== Small ribosomal subunit protein RACK1 (RACK1), Oryctolagus cuniculus [G1SJB4] ==

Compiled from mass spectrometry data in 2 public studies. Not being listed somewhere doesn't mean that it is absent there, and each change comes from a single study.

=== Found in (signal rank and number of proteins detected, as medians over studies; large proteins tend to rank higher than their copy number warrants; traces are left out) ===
* liver	no. 240 of 1100 (1 study)
* liver (Oryctolagus cuniculus with Rabbit haemorrhagic disease virus)	no. 280 of 1200 (1 study)
* heart left ventricle	no. 620 of 4300 (1 study)